YLP motif containing 1 (YLPM1), Chlorocebus sabaeus

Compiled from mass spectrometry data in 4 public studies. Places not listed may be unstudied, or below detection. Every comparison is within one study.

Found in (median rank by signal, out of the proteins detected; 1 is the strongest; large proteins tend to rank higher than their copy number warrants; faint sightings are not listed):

Vero E6 cells (Chlorocebus sabaeus with Severe acute respiratory syndrome coronavirus 2) — rank 1300 of 4400 (3 studies, 1100 to 2100)
Vero E6 cells — rank 1800 of 5100 (2 studies, 1400 to 2200)
COS-7 cells — rank 2300 of 7900 (1 study)